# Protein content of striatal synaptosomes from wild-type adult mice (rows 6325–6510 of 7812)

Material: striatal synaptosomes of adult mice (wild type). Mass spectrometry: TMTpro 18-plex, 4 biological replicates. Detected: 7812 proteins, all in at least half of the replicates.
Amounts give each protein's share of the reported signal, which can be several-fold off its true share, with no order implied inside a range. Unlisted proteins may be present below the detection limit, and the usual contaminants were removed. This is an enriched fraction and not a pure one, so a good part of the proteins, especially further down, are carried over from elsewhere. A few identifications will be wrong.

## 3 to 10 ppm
2510002D24Rik (RIKEN cDNA 2510002D24 gene) [A0A087WSJ3]; Abca7 (ATP-binding cassette sub-family A member 7) [Q91V24]: annotated in: cell membrane and Golgi; Actl6a (Actin-like protein 6A) [Q9Z2N8]: annotated in: nucleus; Agt (Angiotensinogen) [P11859]: annotated in: secreted; Akap11 (A kinase (PRKA) anchor protein 11) [E9Q777]; Anapc7 (Anaphase-promoting complex subunit 7) [Q9WVM3]: annotated in: cytoplasm and cytoskeleton; Ankrd27 (Ankyrin repeat domain-containing protein 27) [Q3UMR0]: annotated in: early endosome and late endosome; Aox1 (Aldehyde oxidase 1) [O54754]: annotated in: cytoplasm; Ap4e1 (AP-4 complex subunit epsilon-1) [Q80V94]: annotated in: Golgi; Aph1a (Gamma-secretase subunit APH-1A) [Q8BVF7]: annotated in: endoplasmic reticulum and Golgi; Arel1 (Apoptosis-resistant E3 ubiquitin protein ligase 1) [Q8CHG5]; Arhgap27 (Rho GTPase-activating protein 27) [A2AB59]: annotated in: cytoplasm and membrane; Arhgef10l (Rho guanine nucleotide exchange factor 10-like protein) [A2AWP8]: annotated in: cytoplasm; Arhgef26 (Rho guanine nucleotide exchange factor (GEF) 26) [D3YYY8]; Arl2bp (ADP-ribosylation factor-like protein 2-binding protein) [Q9D385]: annotated in: cytoplasm and mitochondrion; Armcx4 (Armadillo repeat-containing, X-linked 4) [E9PWM3]; Bbs9 (Protein PTHB1) [Q811G0]: annotated in: cell projection and cilium membrane; Bcl11b (B-cell lymphoma/leukemia 11B) [Q99PV8]: annotated in: nucleus; Cables1 (CDK5 and ABL1 enzyme substrate 1) [Q3U148]; Carns1 (Carnosine synthase 1) [Q6ZPS2].
Ccdc134 (Coiled-coil domain-containing protein 134) [Q8C7V8]: annotated in: endoplasmic reticulum and secreted; Ccdc186 (Coiled-coil domain-containing protein 186) [Q8C9S4]; Cd180 (CD180 antigen) [Q62192]: annotated in: cell membrane; Cebpzos (Protein CEBPZOS) [Q8BTE5]: annotated in: mitochondrion; Cep41 (Centrosomal protein of 41 kDa) [Q99NF3]: annotated in: cytoplasm and cytoskeleton; Cetn3 (Centrin-3) [O35648]: annotated in: cytoplasm and cytoskeleton; Cfb (Complement factor B) [P04186]: annotated in: secreted and cell surface; Clic6 (Chloride intracellular channel protein 6) [Q8BHB9]: annotated in: cytoplasm and cell membrane; Clmp (CXADR-like membrane protein) [Q8R373]: annotated in: cell junction and tight junction; Cog6 (Conserved oligomeric Golgi complex subunit 6) [Q8R3I3]: annotated in: Golgi; Colgalt1 (Procollagen galactosyltransferase 1) [Q8K297]: annotated in: endoplasmic reticulum; Cpsf7 (Cleavage and polyadenylation specificity factor subunit 7) [Q8BTV2]: annotated in: nucleus and cytoplasm; Crlf3 (Cytokine receptor-like factor 3) [Q9Z2L7]: annotated in: cytoplasm; Ctu1 (Cytoplasmic tRNA 2-thiolation protein 1) [Q99J10]: annotated in: cytoplasm; Cyp2d10 (Cytochrome P450 2D10) [P24456]: annotated in: endoplasmic reticulum and microsome membrane; Dcun1d5 (DCN1-like protein 5) [Q9CXV9]: annotated in: nucleus and cytoplasm; Dffa (DNA fragmentation factor subunit alpha) [O54786]: annotated in: cytoplasm; Dhcr24 (Delta(24)-sterol reductase) [Q8VCH6]: annotated in: endoplasmic reticulum and Golgi; Dhps (Deoxyhypusine synthase) [Q3TXU5]; Dido1 (Death-inducer obliterator 1) [Q8C9B9]: annotated in: cytoplasm and nucleus.
Disp2 (Protein dispatched homolog 2) [Q8CIP5]: annotated in: membrane; Dok4 (Docking protein 4) [Q99KE3]; Dph7 (Diphthine methyltransferase) [Q9CYU6]; Dusp12 (Dual specificity protein phosphatase 12) [Q9D0T2]: annotated in: nucleus and cytoplasm; Ece2 (Endothelin-converting enzyme 2) [B2RQR8]: annotated in: Golgi and cytoplasmic vesicle; Eif2d (Eukaryotic translation initiation factor 2D) [Q61211]: annotated in: cytoplasm; Eif4enif1 (Eukaryotic translation initiation factor 4E transporter) [Q9EST3]: annotated in: cytoplasm and nucleus; Eny2 (Transcription and mRNA export factor ENY2) [Q9JIX0]: annotated in: nucleus and nucleoplasm; Ergic2 (Endoplasmic reticulum-Golgi intermediate compartment protein 2) [Q9CR89]: annotated in: endoplasmic reticulum and Golgi; Fam117b (Protein FAM117B) [Q3U3E2]; Fggy (FGGY carbohydrate kinase domain-containing protein) [A2AJL3]; Fhip1b (FHF complex subunit HOOK-interacting protein 1B) [Q3U2I3]; Galnt1 (Polypeptide N-acetylgalactosaminyltransferase 1) [O08912]: annotated in: Golgi and secreted; Galt (Galactose-1-phosphate uridylyltransferase) [Q03249]; Gas2 (Growth arrest-specific protein 2) [P11862]: annotated in: cytoplasm and cytoskeleton; Gatad2b (Transcriptional repressor p66-beta) [Q8VHR5]: annotated in: nucleus and chromosome; Gbp3 (Guanylate-binding protein 3) [Q61107]: annotated in: cytoplasm and perinuclear region; Gbp6 (Guanylate-binding protein 6) [A0A0G2JDV3]: annotated in: cytoplasmic vesicle; Gc (Vitamin D-binding protein) [P21614]: annotated in: secreted; Gm45799 (Predicted gene 45799) [D3YVK4].
Gtf2f2 (General transcription factor IIF subunit 2) [Q8R0A0]: annotated in: nucleus; HC (MAb 110 heavy chain) [A0A0F7QZE4]; Hs2st1 (Heparan sulfate 2-O-sulfotransferase 1) [Q8R3H7]: annotated in: Golgi; Hs6st1 (Heparan-sulfate 6-O-sulfotransferase 1) [Q9QYK5]: annotated in: membrane; Ift25 (Intraflagellar transport protein 25 homolog) [Q9D6H2]: annotated in: cell projection and cilium; Ip6k1 (Inositol hexakisphosphate kinase 1) [Q6PD10]: annotated in: cytoplasm and nucleus; Itpkb (Kinase) [B2RXC2]; Ivns1abp (Influenza virus NS1A-binding protein homolog) [Q920Q8]: annotated in: cytoplasm and cytoskeleton; Kcnj2 (Inward rectifier potassium channel 2) [P35561]: annotated in: cell membrane and sarcolemma; Kcnj9 (G protein-activated inward rectifier potassium channel 3) [P48543]: annotated in: membrane; Klhl13 (Kelch-like protein 13) [Q80TF4]; Klhl9 (Kelch-like protein 9) [Q6ZPT1]; Larp4 (La-related protein 4) [Q8BWW4]: annotated in: cytoplasm and stress granule; Limk1 (LIM domain kinase 1) [P53668]: annotated in: cytoplasm and nucleus; Lrch1 (Leucine-rich repeat and calponin homology domain-containing protein 1) [P62046]: annotated in: cytoplasm; Lrrc1 (Leucine-rich repeat-containing protein 1) [Q80VQ1]: annotated in: cytoplasm and membrane; Lsm11 (U7 snRNA-associated Sm-like protein LSm11) [Q8BUV6]: annotated in: nucleus; Lsm6 (U6 snRNA-associated Sm-like protein LSm6) [P62313]: annotated in: cytoplasm and nucleus; Man2b2 (Epididymis-specific alpha-mannosidase) [O54782]: annotated in: secreted; Maneal (Glycoprotein endo-alpha-1,2-mannosidase-like protein) [Q6P1J0]: annotated in: Golgi.
Map2k5 (Dual specificity mitogen-activated protein kinase kinase 5) [Q9WVS7]: annotated in: cytoplasm; Mfsd10 (Major facilitator superfamily domain-containing protein 10) [Q9D2V8]: annotated in: nucleus and cell membrane; Mocs2 (Molybdopterin synthase catalytic subunit) [Q9Z223]: annotated in: cytoplasm and cytosol; Mok (MAPK/MAK/MRK overlapping kinase) [Q9WVS4]: annotated in: cytoplasm and cell projection; Mpzl1 (Myelin protein zero-like protein 1) [Q3TEW6]: annotated in: membrane; Mrpl23 (Large ribosomal subunit protein uL23m) [O35972]: annotated in: mitochondrion; Mtg1 (Mitochondrial ribosome-associated GTPase 1) [Q8R2R6]: annotated in: mitochondrion; Mthfd2 (Bifunctional methylenetetrahydrofolate dehydrogenase/cyclohydrolase, mitochondrial) [P18155]: annotated in: mitochondrion; Mthfr (Methylenetetrahydrofolate reductase (NADPH)) [Q9WU20]; Mthfsd (Methenyltetrahydrofolate synthase domain-containing protein) [D3Z4L1]; Mxra7 (Matrix-remodeling-associated protein 7) [Q9CZH7]: annotated in: membrane; Myo1e (Unconventional myosin-Ie) [E9Q634]: annotated in: cytoplasm and cell junction; Nav2 (Neuron navigator 2) [E9Q842]; Ncoa5 (Nuclear receptor coactivator 5) [Q91W39]: annotated in: nucleus; Nek4 (Serine/threonine-protein kinase Nek4) [Q9Z1J2]: annotated in: cytoplasm and cell projection; Nfix (Nuclear factor 1 X-type) [P70257]: annotated in: nucleus; Nfx1 (Transcriptional repressor NF-X1) [B1AY10]: annotated in: nucleus; Nmd3 (60S ribosomal export protein NMD3) [Q99L48]: annotated in: cytoplasm and nucleus; Nmnat2 (Nicotinamide/nicotinic acid mononucleotide adenylyltransferase 2) [Q8BNJ3]: annotated in: Golgi and cytoplasmic vesicle membrane; Npepl1 (Probable aminopeptidase NPEPL1) [Q6NSR8].
Npr2 (Atrial natriuretic peptide receptor 2) [Q6VVW5]: annotated in: cell membrane; Nrg3 (Pro-neuregulin-3, membrane-bound isoform) [O35181]: annotated in: cell membrane and secreted; Nup133 (Nuclear pore complex protein Nup133) [Q8R0G9]: annotated in: nucleus and nuclear pore complex; Nxn (Nucleoredoxin) [P97346]: annotated in: cytoplasm and cytosol; Pald1 (Paladin) [P70261]: annotated in: cytoplasm and cytosol; Paxbp1 (PAX3- and PAX7-binding protein 1) [P58501]: annotated in: nucleus; Pdf (Peptide deformylase, mitochondrial) [S4R2K0]: annotated in: mitochondrion; Pdzd2 (PDZ domain-containing 2) [E9Q1M1]; Peli1 (E3 ubiquitin-protein ligase pellino homolog 1) [Q8C669]: annotated in: chromosome; Pid1 (PTB-containing, cubilin and LRP1-interacting protein) [Q3UBG2]: annotated in: cytoplasm; Plekhh1 (Pleckstrin homology domain-containing family H member 1) [Q80TI1]; Plppr2 (Phospholipid phosphatase-related protein type 2) [Q8VCY8]: annotated in: membrane; Polr2h (DNA-directed RNA polymerases I, II, and III subunit RPABC3) [Q923G2]: annotated in: nucleus and nucleolus; Ppp1r8 (Nuclear inhibitor of protein phosphatase 1) [Q8R3G1]: annotated in: nucleus; Prelid1 (PRELI domain-containing protein 1, mitochondrial) [Q8R107]: annotated in: mitochondrion; Prpf40a (Pre-mRNA-processing factor 40 homolog A) [Q9R1C7]: annotated in: nucleus; Ptprk (Receptor-type tyrosine-protein phosphatase kappa) [P35822]: annotated in: membrane; Pycard (Apoptosis-associated speck-like protein containing a CARD) [Q9EPB4]: annotated in: cytoplasm and inflammasome; Q91WD4 (UPF0415 protein C7orf25 homolog); Rab28 (Ras-related protein Rab-28) [Q99KL7]: annotated in: cell membrane and cytoplasm.
Rab32 (Ras-related protein Rab-32) [Q9CZE3]: annotated in: mitochondrion and cytoplasmic vesicle; Ralgps1 (Ras-specific guanine nucleotide-releasing factor RalGPS1) [A2AR50]: annotated in: cytoplasm and cell membrane; Raly (RNA-binding protein Raly) [Q64012]: annotated in: nucleus; Rbm17 (Splicing factor 45) [Q8JZX4]: annotated in: nucleus; Rnf112 (RING finger protein 112) [Q96DY5]: annotated in: membrane and cytoplasm; Rnf31 (E3 ubiquitin-protein ligase RNF31) [Q924T7]: annotated in: cytoplasm; Rnft2 (RING finger and transmembrane domain-containing protein 2) [Q3UF64]: annotated in: membrane; Rpap1 (RNA polymerase II-associated protein 1) [Q80TE0]: annotated in: nucleus; Samd4b (Protein Smaug homolog 2) [Q80XS6]: annotated in: cytoplasm and nucleus; Selenof (Selenoprotein F) [Q9ERR7]: annotated in: endoplasmic reticulum; Selenom (Selenoprotein M) [Q8VHC3]: annotated in: cytoplasm and perinuclear region; Sema5a (Semaphorin-5A) [Q62217]: annotated in: membrane; Senp8 (Sentrin-specific protease 8) [Q9D2Z4]; Sh3d19 (SH3 domain-containing protein 19) [Q91X43]: annotated in: cytoplasm; Sh3pxd2b (SH3 and PX domain-containing protein 2B) [A2AAY5]: annotated in: cytoplasm and cell projection; Sh3rf3 (E3 ubiquitin-protein ligase SH3RF3) [Q8C120]; Slc16a3 (Monocarboxylate transporter 4) [P57787]: annotated in: cell membrane and basolateral cell membrane; Slc22a3 (Solute carrier family 22 member 3) [Q9WTW5]: annotated in: cell membrane and apical cell membrane; Smc1a (Structural maintenance of chromosomes protein 1A) [Q9CU62]: annotated in: nucleus and chromosome; Snrpd1 (Small nuclear ribonucleoprotein Sm D1) [P62315]: annotated in: cytoplasm and cytosol.
Snrpf (Small nuclear ribonucleoprotein F) [P62307]: annotated in: cytoplasm and cytosol; Snx10 (Sorting nexin-10) [Q9CWT3]: annotated in: cytoplasm and endosome membrane; Snx33 (Sorting nexin-33) [Q4VAA7]: annotated in: cytoplasm and cytosol; Snx8 (Sorting nexin-8) [Q8CFD4]: annotated in: early endosome membrane; Sowahc (Ankyrin repeat domain-containing protein SOWAHC) [Q8C0J6]; Spg11 (Spatacsin) [Q3UHA3]: annotated in: cytoplasm and cytosol; Srpr (Signal recognition particle receptor ('docking protein')) [F6VF36]; St3gal3 (CMP-N-acetylneuraminate-beta-1,4-galactoside alpha-2,3-sialyltransferase) [P97325]: annotated in: membrane and Golgi; Stag2 (Cohesin subunit SA-2) [O35638]: annotated in: nucleus and chromosome; Steap3 (Metalloreductase STEAP3) [Q8CI59]: annotated in: endosome membrane; Szt2 (KICSTOR complex protein SZT2) [A2A9C3]: annotated in: lysosome and peroxisome; Tbl3 (Transducin beta-like protein 3) [Q8C4J7]: annotated in: nucleus and nucleolus; Tefm (Transcription elongation factor, mitochondrial) [Q5SSK3]: annotated in: mitochondrion; Tfe3 (BHLH domain-containing protein) [Q3U1L5]; Tfip11 (Tuftelin-interacting protein 11) [Q9ERA6]: annotated in: cytoplasm and nucleus; Tha1 (L-threonine aldolase) [Q6XPS7]; Thsd7b (Thrombospondin type-1 domain-containing protein 7B) [Q6P4U0]: annotated in: membrane; Tle1 (Transducin-like enhancer protein 1) [Q5SQA4]; Tmem132d (Transmembrane protein 132D) [Q76HP3]: annotated in: membrane; Tmem135 (Transmembrane protein 135) [Q9CYV5]: annotated in: mitochondrion and peroxisome.
Tmem59 (Transmembrane protein 59) [Q9QY73]: annotated in: late endosome membrane and lysosome; Tmlhe (Trimethyllysine dioxygenase, mitochondrial) [Q91ZE0]: annotated in: mitochondrion; Tnfaip3 (Tumor necrosis factor alpha-induced protein 3) [Q60769]: annotated in: cytoplasm and nucleus; Top3b (DNA topoisomerase 3-beta-1) [Q9Z321]; Tp53bp1 (TP53-binding protein 1) [P70399]: annotated in: nucleus and chromosome; Tpcn1 (Two pore calcium channel protein 1) [Q9EQJ0]: annotated in: lysosome and endosome membrane; Trim36 (E3 ubiquitin-protein ligase Trim36) [Q80WG7]: annotated in: cytoplasm and cytoplasmic vesicle; Tro (Magphinin-beta 2) [Q99PH7]; Tspoap1 (Peripheral-type benzodiazepine receptor-associated protein 1) [Q7TNF8]: annotated in: cytoplasm and mitochondrion; Ubr5 (E3 ubiquitin-protein ligase UBR5) [Q80TP3]: annotated in: nucleus and cytoplasm; Unc45a (Protein unc-45 homolog A) [Q99KD5]: annotated in: cytoplasm and perinuclear region; Uxs1 (UDP-glucuronic acid decarboxylase 1) [Q91XL3]: annotated in: Golgi; Vangl1 (Vang-like protein 1) [Q80Z96]: annotated in: cell membrane; Vash1 (Tubulinyl-Tyr carboxypeptidase 1) [Q8C1W1]: annotated in: cytoplasm and secreted; Vps26c (Vacuolar protein sorting-associated protein 26C) [O35075]: annotated in: endosome; Vtn (Vitronectin) [P29788]: annotated in: secreted and extracellular space; Wdcp (WD repeat and coiled-coil-containing protein) [Q6NV72]; Wdr35 (WD repeat-containing protein 35) [Q8BND3]: annotated in: cytoplasm and cytoskeleton; Wdr6 (tRNA (34-2'-O)-methyltransferase regulator WDR6) [Q99ME2]: annotated in: cytoplasm; Xpo4 (Exportin-4) [Q9ESJ0]: annotated in: cytoplasm and nucleus.
Xrn2 (5'-3' exoribonuclease 2) [Q9DBR1]: annotated in: nucleus and nucleolus; Zfyve26 (Zinc finger FYVE domain-containing protein 26) [Q5DU37]: annotated in: cytoplasm and cytoskeleton; Zfyve27 (Protrudin) [Q3TXX3]: annotated in: recycling endosome membrane and endoplasmic reticulum; Zfyve28 (Lateral signaling target protein 2 homolog) [Q6ZPK7]: annotated in: cytoplasm and cytosol; Zmiz1 (Zinc finger MIZ domain-containing protein 1) [Q6P1E1]: annotated in: nucleus and nucleoplasm; Zmym3 (Zinc finger MYM-type protein 3) [Q9JLM4]: annotated in: nucleus.